**VNN1 – CN hydrolase domain-containing protein in Cavia porcellus**

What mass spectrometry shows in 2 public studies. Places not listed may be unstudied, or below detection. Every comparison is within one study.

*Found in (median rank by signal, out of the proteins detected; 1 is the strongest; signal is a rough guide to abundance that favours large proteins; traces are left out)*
choroid — no. 900 of 6700 (1 study)
cochlea — no. 800 of 1300 (1 study)
sclera — no. 2200 of 6100 (1 study)